== Complicated lesions versus atheromatous plaques in human carotid endarterectomy specimens ==

Carotid plaques removed by endarterectomy were classified by a pathologist using American Heart Association criteria. Atheromatous plaques have a lipid core. Complicated lesions show surface defects, hemorrhage or thrombus and are linked to a higher risk of stroke. Proteins were extracted from the whole specimens and quantified by spectral counting.

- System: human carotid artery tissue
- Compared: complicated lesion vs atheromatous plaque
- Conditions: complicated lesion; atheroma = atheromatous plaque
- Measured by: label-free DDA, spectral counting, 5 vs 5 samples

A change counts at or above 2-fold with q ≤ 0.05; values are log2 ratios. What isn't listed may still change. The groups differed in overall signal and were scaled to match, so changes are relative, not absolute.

Of 438 proteins tested, 25 were higher and 44 lower in “complicated lesion” than in “atheroma”.

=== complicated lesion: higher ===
{"symbol": "S100A9", "name": "Protein S100-A9", "log2_fold_change": "+5.5", "replicates_agreeing": "5/5", "q": "1e-05"}
{"symbol": "LTF", "name": "Lactotransferrin", "log2_fold_change": "+5.3", "replicates_agreeing": "5/5", "q": "1e-05"}
{"symbol": "FTL", "name": "Ferritin light chain", "log2_fold_change": "+3.8", "replicates_agreeing": "5/5", "q": 0.003}
{"symbol": "S100A8", "name": "Protein S100-A8", "log2_fold_change": "+3.7", "replicates_agreeing": "5/5", "q": 0.01}
{"symbol": "ANXA3", "name": "Annexin A3", "log2_fold_change": "+3.5", "replicates_agreeing": "4/5", "q": 0.01}
{"symbol": "SLC4A1", "name": "Band 3 anion transport protein", "log2_fold_change": "+3.5", "replicates_agreeing": "5/5", "q": 0.004}
{"symbol": "TLN1", "name": "Talin-1", "log2_fold_change": "+3.4", "replicates_agreeing": "5/5", "q": 0.03}
{"symbol": "ITGB3", "name": "Integrin beta-3", "log2_fold_change": "+3.4", "replicates_agreeing": "4/5", "q": 0.01}
{"symbol": "HBA1", "name": "Hemoglobin subunit alpha", "log2_fold_change": "+2.8", "replicates_agreeing": "5/5", "q": "8e-06"}
{"symbol": "PRDX2", "name": "Peroxiredoxin-2", "log2_fold_change": "+2.7", "replicates_agreeing": "5/5", "q": "9e-05"}
{"symbol": "HBB", "name": "Hemoglobin subunit beta", "log2_fold_change": "+2.7", "replicates_agreeing": "5/5", "q": "1e-05"}
{"symbol": "CA2", "name": "Carbonic anhydrase 2", "log2_fold_change": "+2.6", "replicates_agreeing": "5/5", "q": 0.005}
{"symbol": "HBD", "name": "Hemoglobin subunit delta", "log2_fold_change": "+2.6", "replicates_agreeing": "5/5", "q": 0.0002}
{"symbol": "TMSB4X", "name": "Thymosin beta-4", "log2_fold_change": "+2.6", "replicates_agreeing": "5/5", "q": 0.01}
{"symbol": "CA1", "name": "Carbonic anhydrase 1", "log2_fold_change": "+2.5", "replicates_agreeing": "5/5", "q": 0.0004}
{"symbol": "ELANE", "name": "Neutrophil elastase", "log2_fold_change": "+2.2", "replicates_agreeing": "5/5", "q": 0.003}
{"symbol": "LCP1", "name": "Plastin-2", "log2_fold_change": "+2.1", "replicates_agreeing": "5/5", "q": 0.01}
{"symbol": "STOM", "name": "Stomatin", "log2_fold_change": "+1.6", "replicates_agreeing": "5/5", "q": 0.03}
{"symbol": "JCHAIN", "name": "Immunoglobulin J chain", "log2_fold_change": "+1.6", "replicates_agreeing": "5/5", "q": 0.02}
{"symbol": "YWHAZ", "name": "14-3-3 protein zeta/delta", "log2_fold_change": "+1.1", "replicates_agreeing": "5/5", "q": 0.01}

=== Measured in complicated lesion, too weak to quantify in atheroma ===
{"symbol": "MPO", "protein": "Myeloperoxidase", "replicates_detected": "5/5"}
{"symbol": "CAT", "protein": "Catalase", "replicates_detected": "5/5"}
{"symbol": "ITGA2B", "protein": "Integrin alpha-IIb", "replicates_detected": "4/5"}
{"symbol": "LCN2", "protein": "Neutrophil gelatinase-associated lipocalin", "replicates_detected": "5/5"}
{"symbol": "PPBP", "protein": "Platelet basic protein", "replicates_detected": "5/5"}

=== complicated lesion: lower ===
{"gene": "POSTN", "description": "Periostin", "log2_fold_change": -4.4, "replicates_agreeing": "5/5", "q": 0.0002}
{"gene": "TNC", "description": "Tenascin", "log2_fold_change": -4.0, "replicates_agreeing": "5/5", "q": "7e-05"}
{"gene": "C5", "description": "Complement C5", "log2_fold_change": -3.8, "replicates_agreeing": "5/5", "q": 0.01}
{"gene": "EFEMP1", "description": "EGF-containing fibulin-like extracellular matrix protein 1", "log2_fold_change": -3.5, "replicates_agreeing": "5/5", "q": 0.003}
{"gene": "FBLN1", "description": "Fibulin-1", "log2_fold_change": -3.3, "replicates_agreeing": "5/5", "q": 0.0006}
{"gene": "MFGE8", "description": "Lactadherin", "log2_fold_change": -3.2, "replicates_agreeing": "5/5", "q": 0.0001}
{"gene": "ITIH2", "description": "Inter-alpha-trypsin inhibitor heavy chain H2", "log2_fold_change": -3.2, "replicates_agreeing": "5/5", "q": 0.005}
{"gene": "PLS3", "description": "Plastin-3", "log2_fold_change": -3.2, "replicates_agreeing": "5/5", "q": 0.005}
{"gene": "ADH1B", "description": "All-trans-retinol dehydrogenase [NAD(+)] ADH1B", "log2_fold_change": -3.1, "replicates_agreeing": "5/5", "q": 0.02}
{"gene": "TPM1", "description": "Tropomyosin alpha-1 chain", "log2_fold_change": -3.1, "replicates_agreeing": "5/5", "q": 0.005}
{"gene": "MFAP4", "description": "Microfibril-associated glycoprotein 4", "log2_fold_change": -3.0, "replicates_agreeing": "5/5", "q": 0.01}
{"gene": "ITIH1", "description": "Inter-alpha-trypsin inhibitor heavy chain H1", "log2_fold_change": -2.9, "replicates_agreeing": "5/5", "q": 0.02}
{"gene": "EEF2", "description": "Elongation factor 2", "log2_fold_change": -2.8, "replicates_agreeing": "5/5", "q": 0.01}
{"gene": "CNN1", "description": "Calponin-1", "log2_fold_change": -2.8, "replicates_agreeing": "5/5", "q": 0.02}
{"gene": "LBP", "description": "Lipopolysaccharide-binding protein", "log2_fold_change": -2.7, "replicates_agreeing": "5/5", "q": 0.007}
{"gene": "C6", "description": "Complement component C6", "log2_fold_change": -2.7, "replicates_agreeing": "5/5", "q": 0.04}
{"gene": "LUM", "description": "Lumican", "log2_fold_change": -2.6, "replicates_agreeing": "5/5", "q": 0.0006}
{"gene": "PLTP", "description": "Phospholipid transfer protein", "log2_fold_change": -2.6, "replicates_agreeing": "5/5", "q": 0.003}
{"gene": "PON1", "description": "Serum paraoxonase/arylesterase 1", "log2_fold_change": -2.4, "replicates_agreeing": "5/5", "q": 0.002}
{"gene": "ITGB1", "description": "Integrin beta-1", "log2_fold_change": -2.4, "replicates_agreeing": "5/5", "q": 0.03}
{"gene": "CFB", "description": "Complement factor B", "log2_fold_change": -2.2, "replicates_agreeing": "5/5", "q": 0.02}
{"gene": "CLU", "description": "Clusterin", "log2_fold_change": -2.0, "replicates_agreeing": "5/5", "q": 0.003}
{"gene": "VTN", "description": "Vitronectin", "log2_fold_change": -1.8, "replicates_agreeing": "5/5", "q": 0.001}
{"gene": "TAGLN", "description": "Transgelin", "log2_fold_change": -1.8, "replicates_agreeing": "5/5", "q": 0.0004}
{"gene": "APOH", "description": "Beta-2-glycoprotein 1", "log2_fold_change": -1.8, "replicates_agreeing": "5/5", "q": 0.01}
{"gene": "VCAN", "description": "Versican core protein", "log2_fold_change": -1.7, "replicates_agreeing": "5/5", "q": 0.009}
{"gene": "C9", "description": "Complement component C9", "log2_fold_change": -1.6, "replicates_agreeing": "5/5", "q": 0.02}
{"gene": "APCS", "description": "Serum amyloid P-component", "log2_fold_change": -1.5, "replicates_agreeing": "5/5", "q": 0.04}
{"gene": "LGALS1", "description": "Galectin-1", "log2_fold_change": -1.5, "replicates_agreeing": "5/5", "q": 0.01}
{"gene": "VIM", "description": "Vimentin", "log2_fold_change": -1.4, "replicates_agreeing": "5/5", "q": 0.005}
{"gene": "APOE", "description": "Apolipoprotein E", "log2_fold_change": -1.4, "replicates_agreeing": "5/5", "q": 0.002}
{"gene": "AMBP", "description": "Protein AMBP", "log2_fold_change": -1.4, "replicates_agreeing": "5/5", "q": 0.05}
{"gene": "PEBP1", "description": "Phosphatidylethanolamine-binding protein 1", "log2_fold_change": -1.3, "replicates_agreeing": "5/5", "q": 0.05}

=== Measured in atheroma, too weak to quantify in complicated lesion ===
{"symbol": "FBN1", "protein": "Fibrillin-1", "replicates_detected": "4/5"}
{"symbol": "COL6A3", "protein": "Collagen alpha-3(VI) chain", "replicates_detected": "5/5"}
{"symbol": "BGN", "protein": "Biglycan", "replicates_detected": "4/5"}
{"symbol": "APOA4", "protein": "Apolipoprotein A-IV", "replicates_detected": "5/5"}
{"symbol": "COL14A1", "protein": "Collagen alpha-1(XIV) chain", "replicates_detected": "4/5"}
{"symbol": "AOC3", "protein": "Amine oxidase [copper-containing] 3", "replicates_detected": "5/5"}
{"symbol": "ATP5F1B", "protein": "ATP synthase F(1) complex subunit beta, mitochondrial", "replicates_detected": "5/5"}
{"symbol": "OGN", "protein": "Mimecan", "replicates_detected": "5/5"}
{"symbol": "C7", "protein": "Complement component C7", "replicates_detected": "4/5"}
{"symbol": "PRELP", "protein": "Prolargin", "replicates_detected": "5/5"}
{"symbol": "SERPINF1", "protein": "Pigment epithelium-derived factor", "replicates_detected": "5/5"}

Higher in complicated lesions are red-cell proteins (hemoglobins, band 3, carbonic anhydrases 1 and 2, peroxiredoxin-2), platelet proteins (integrins alpha-IIb and beta-3, talin-1, platelet basic protein) and neutrophil proteins (S100A8/A9, lactotransferrin, myeloperoxidase, elastase, NGAL). Together these fit intraplaque hemorrhage and thrombus, which are part of how such lesions are defined. Lower in complicated lesions are matrix proteins (periostin, tenascin, fibulins, lumican, biglycan, fibrillin-1), contractile smooth-muscle proteins (calponin-1, tropomyosin alpha-1, transgelin) and several plasma proteins, consistent with loss of organised wall tissue.